**Gossypium hirsutum LOC107949056 phosphoribosylaminoimidazole carboxylase**

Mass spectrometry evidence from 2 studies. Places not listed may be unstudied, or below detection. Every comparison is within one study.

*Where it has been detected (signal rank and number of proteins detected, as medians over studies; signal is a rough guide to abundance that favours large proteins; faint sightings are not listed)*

* mature pollen	#850 of 4400 (1 study)
* pollen	#560 of 810 (1 study)
* pollen, binucleate microspore stage	#1500 of 4500 (1 study)
* pollen, uninucleate microspore stage	#1700 of 4400 (1 study)
* anther	#1600 of 3100 (1 study)
* pollen, tetrad stage	#2100 of 4400 (1 study)